# Bos taurus OBSL1 Obscurin like cytoskeletal adaptor 1

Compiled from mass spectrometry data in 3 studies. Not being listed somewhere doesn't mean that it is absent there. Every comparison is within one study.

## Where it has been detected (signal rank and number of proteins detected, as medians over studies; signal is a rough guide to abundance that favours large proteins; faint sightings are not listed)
- testis: rank 1300 of 4400 (1 study)

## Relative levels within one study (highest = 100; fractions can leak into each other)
- ovarian cortex decellularized extracellular matrix 100, ovarian medulla decellularized extracellular matrix 54, oviduct decellularized extracellular matrix 20

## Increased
- conventional differentiation medium vs undifferentiated myoblasts in myoblast medium [primary bovine myoblast lines derived from skeletal muscle and expanded in culture]: 2.1× (n=2)

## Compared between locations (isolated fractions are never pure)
- ovarian cortex vs ovarian medulla [Bos taurus decellularized extracellular matrix]: 1.9× higher (n=10)